== Heatr6, HEAT repeat-containing protein 6 in Mus musculus [Q6P1G0] ==

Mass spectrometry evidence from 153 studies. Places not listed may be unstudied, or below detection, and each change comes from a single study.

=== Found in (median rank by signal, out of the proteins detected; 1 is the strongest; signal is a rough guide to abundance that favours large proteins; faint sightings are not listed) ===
- Hepa 1-6 cells: #1300 of 7800 (1 study)
- embryo head: #1400 of 7400 (1 study)
- colon (Mus musculus with Citrobacter rodentium): #1400 of 4700 (1 study)
- MIN6 cells: #2000 of 8300 (1 study)
- B16-F10 cells: #2000 of 7400 (1 study)
- ML-1 cells: #2000 of 7000 (1 study)
- lung adenocarcinoma cells: #2100 of 5500 (1 study)
- B cells: #2400 of 6800 (2 studies, 1200 to 3600)
- mini-oocytes: #2300 of 6000 (1 study)
- full-grown oocytes: #1900 of 3800 (2 studies, 1700 to 2000)
- bone marrow: #2700 of 7600 (2 studies, 1800 to 3700)
- BV-2 cells: #2700 of 7100 (2 studies, 1100 to 4300)
- iKras PDAC cells: #2300 of 5100 (1 study)
- neural stem cells: #2600 of 6200 (2 studies, 2200 to 2900)
- gonadal adipose tissue: #2600 of 6400 (1 study)
- CGR8 cells: #2600 of 6000 (1 study)
- IMG microglial cells: #3000 of 7700 (2 studies, 1500 to 4400)
- LM3 cells: #2600 of 5800 (1 study)
- oocytes: #2100 of 3700 (3 studies, 1000 to 2800)
- subcutaneous white adipose tissue: #2700 of 6100 (1 study)
- NSC-34 cells: #2800 of 6300 (1 study)
- small intestine: #2800 of 6000 (2 studies, 2400 to 3200)
- somites: #3100 of 7500 (1 study)
- anterior presomitic mesoderm: #3100 of 7500 (1 study)
- MutuDC cells: #3000 of 6400 (1 study)
- stomach: #3100 of 7100 (1 study)
- N9 microglia: #3000 of 6300 (1 study)
- embryo: #2700 of 5400 (2 studies, 2200 to 3300)
- large intestine: #3200 of 7300 (1 study)
- Th2 cells: #3200 of 7200 (2 studies, 2500 to 3900)
- activated B cells: #3300 of 7800 (2 studies, 3000 to 3700)
- MII oocytes: #2800 of 5200 (2 studies, 2000 to 3600)
- colon epithelial cells: #3000 of 6200 (2 studies, 2100 to 4000)
- E0771 cells: #3000 of 6000 (1 study)
- posterior presomitic mesoderm: #3400 of 7400 (1 study)
- Ba/F3 cells: #2900 of 5300 (2 studies, 2500 to 3200)
- LLC cells: #2900 of 5500 (1 study)
- activated CD4+ T cells: #2700 of 4600 (2 studies, 2500 to 3000)
- activated splenocytes: #2800 of 5000 (1 study)
- spleen B cells: #3100 of 5900 (2 studies, 2600 to 3600)
- AML cells: #3000 of 5600 (1 study)
- blood progenitor cells: #3700 of 8300 (1 study)
- NIH-3T3 cells: #3200 of 5800 (4 studies, 2700 to 4000)
- podocytes: #3700 of 7400 (1 study)
- testis: #4000 of 8600 (3 studies, 3500 to 5500)
- microglia: #3200 of 5500 (4 studies, 1600 to 4800)
- naive CD4+ T cells: #2700 of 3800 (1 study)
- C2C12 cells: #3700 of 7200 (1 study)
- head: #3300 of 5800 (1 study)
- mIMCD3 cells: #3200 of 5400 (1 study)
- BMA3.1A7 cells: #3300 of 5500 (1 study)
- immortalized bone marrow-derived macrophages: #3500 of 6300 (1 study)
- muscle stem cells: #3700 of 6900 (1 study)
- T cells: #3800 of 7400 (1 study)
- embryonic stem cells: #3800 of 7200 (7 studies, 2400 to 5400)
- embryonic fibroblasts: #3700 of 6800 (13 studies, middle half 2900 to 4400)
- lung tumor: #3000 of 4400 (1 study)
- RAW264.7 cells: #3600 of 6200 (1 study)
- fibroblasts: #3700 of 6400 (2 studies, 2800 to 4500)
- spinal cord macrophages: #4200 of 8400 (1 study)
- bone marrow-derived macrophages: #3900 of 7000 (4 studies, 1700 to 5100)
- J774A.1 cells: #3600 of 5900 (1 study)
- CD4+ T cells: #3900 of 7100 (4 studies, 3400 to 4300)
- corpus callosum: #3100 of 4500 (1 study)
- cytotoxic T cells: #3900 of 6700 (4 studies, 3600 to 4100)
- gastruloids: #3400 of 5000 (1 study)
- brain: #4100 of 7400 (1 study)
- cortical astrocytes: #3900 of 6500 (1 study)
- cortical neurons (Mus musculus with West Nile virus): #3400 of 4800 (1 study)
- immortalized macrophages: #3500 of 4900 (1 study)
- MH22a cells: #3900 of 6300 (1 study)
- bone marrow inflammatory monocytes: #4000 of 6700 (1 study)
- subcutaneous adipose tissue: #4700 of 8700 (1 study)
- cerebral cortex: #4100 of 6800 (1 study)
- CD8+ T cells: #4100 of 6800 (9 studies, middle half 3700 to 4200)
- primary neurons: #4800 of 9200 (1 study)
- pancreatic cancer cells: #4300 of 7100 (1 study)
- visceral adipose tissue: #4700 of 8700 (1 study)
- retina: #4400 of 7300 (1 study)
- glomeruli: #5100 of 9700 (1 study)
- primary myoblasts: #4100 of 6000 (1 study)
- cortical neurons: #4400 of 6900 (3 studies, 3500 to 4600)
- kidney tubules: #4300 of 6600 (1 study)
- hepatoma cells: #5000 of 8600 (1 study)
- lymph node T cells: #4500 of 7000 (1 study)
- liver: #4900 of 7900 (9 studies, middle half 4600 to 5000)
- hematopoietic progenitor cells: #4500 of 6600 (1 study)
- pancreas: #5000 of 7900 (1 study)
- gonadal white adipocytes: #4900 of 7600 (1 study)
- brown adipose tissue: #5100 of 7900 (1 study)
- spleen: #5300 of 8300 (5 studies, 2100 to 5600)
- spinal cord stem cell cultures: #5100 of 7700 (1 study)
- thymus: #5200 of 7900 (2 studies, 5100 to 5300)
- forebrain: #5200 of 7600 (1 study)
- ovary: #5400 of 7900 (1 study)
- hippocampal neurons: #5500 of 8000 (1 study)
- lung: #6400 of 9100 (3 studies, 2700 to 6800)
- kidney: #7100 of 11000 (1 study)

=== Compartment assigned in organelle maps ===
- cytoplasm: liver

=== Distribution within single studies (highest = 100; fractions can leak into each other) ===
- bone marrow 100, small intestine 89, spleen 82, subcutaneous white adipose tissue 71, down to liver 45
- fractions of neural stem cells: cytosol 100, whole 81, nucleus 33

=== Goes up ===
- TLR9 ligand added vs none, in wild-type B cells stimulated with anti-IgM and anti-CD40 [splenic CD23+ B cells from mice, purified and stimulated in vitro]: 1.8-fold (n=4)
- TLR9 ligand added vs none, in Rock1 knockout B cells stimulated with anti-IgM and anti-CD40 [splenic CD23+ B cells from mice, purified and stimulated in vitro]: 1.8-fold (n=4)
- anti-IgM (40 h) vs naive [B cells purified from lymph nodes of adult C57BL/6 mice]: 1.7-fold (n=3)
- anti-IgM + anti-CD40 (40 h) vs naive [B cells purified from lymph nodes of adult C57BL/6 mice]: 1.5-fold (n=3)
- CD3/CD28 stimulation for 48 h vs not stimulated, Foxk1 knockout [CD8+ T cells from wild-type mice]: 1.7-fold (n=4)
- day 3 vs day 0 of reprogramming, CYLD-deficient [mouse embryonic fibroblasts and early iPSC colonies during reprogramming with Yamanaka factors]: 1.7-fold (n=3)
- 72 h of epiblast-like cell induction vs untreated [mouse embryonic stem cells (E14TG2a) differentiated towards epiblast-like cells]: 1.5-fold (n=4)
- 120 h vs 0 h [mouse embryonic stem cell-derived gastruloids]: 1.6-fold (n=3)
- Pam3CSK4 (100 ng/mL, 6 h) vs untreated [immortalized bone-marrow-derived macrophages from mice]: 2-fold (n=3)
- Pam3CSK4 priming then transfected Kdo2-lipid A vs untreated [immortalized bone-marrow-derived macrophages from mice]: 1.8-fold (n=3)
- CpG vs mock [MutuDC dendritic cell line from mouse]: 1.5-fold (n=3)
- postnatal day 5 vs day 2 [oocytes isolated from mouse ovaries]: 4-fold (n=6)
- Ddx41 KI/KI knock-in vs wild type [retina of mice]: 1.7-fold (n=3)
- Pkp2 conditional knockout vs control [right ventricle of mice]: 1.3-fold (n=5)

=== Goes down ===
- blastocyst vs full-grown oocyte [blastocysts from C57BL/6J female x PWK/PhJ male mice, cultured in vitro from 8-cell embryos vs full-grown oocytes of C57BL/6J female mice]: quantified only in Full-grown oocyte (n=2)
- Acly shRNA knockdown vs control [mouse C3H10T1/2 cells]: 1.6-fold (n=3)
- 4F mini-oocytes (day 21) vs in vivo fully grown oocytes [oocyte-like cells (mini-oocytes) induced in culture from mouse embryonic stem cells vs fully grown oocytes collected from ovaries of mice]: 1.5-fold (n=3)
- 8F mini-oocytes (day 21) vs in vivo fully grown oocytes [oocyte-like cells (mini-oocytes) induced in culture from mouse embryonic stem cells vs fully grown oocytes collected from ovaries of mice]: 1.7-fold (n=3)

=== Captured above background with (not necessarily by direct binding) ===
- ATG7(2) pull-down vs empty vector pull-down [anti-FLAG pull-downs from Atg7 knockout mouse embryonic fibroblasts]: 3.9-fold (n=3)

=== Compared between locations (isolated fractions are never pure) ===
- nucleus vs whole cell input [mouse neural stem cells]: 2.5-fold lower (n=4)
- nucleus vs cytosol [mouse neural stem cells]: 3-fold lower (n=4)

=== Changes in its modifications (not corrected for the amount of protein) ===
- S23 phosphorylation (Q6P1G0): dexamethasone vs untreated, both unstimulated [mouse 3T3-L1 adipocytes differentiated in culture]: 1.6-fold lower (n=4)
- S23 phosphorylation (Q6P1G0): quizartinib (24 h) vs untreated [mouse Ba/F3 cells expressing FLT3-ITD with the insertion in the juxtamembrane domain]: 1.6-fold lower (n=4)
- S23 phosphorylation (Q6P1G0): HBSS starvation (1 h) vs fed DMEM, in ULK1-re-expressing cells [ULK1/ULK2 double knockout mouse embryonic fibroblasts]: 1.5-fold higher (n=5)
- S645 phosphorylation (Q6P1G0): dexamethasone vs untreated, both insulin-stimulated [mouse 3T3-L1 adipocytes differentiated in culture]: 4.3-fold lower (n=4)
- S673 phosphorylation (Q6P1G0): dexamethasone vs untreated, both insulin-stimulated [mouse 3T3-L1 adipocytes differentiated in culture]: 2.5-fold lower (n=4)
- S673 phosphorylation (Q6P1G0): HBSS starvation (1 h) vs fed DMEM, in ULK1-re-expressing cells [ULK1/ULK2 double knockout mouse embryonic fibroblasts]: 1.9-fold higher (n=5)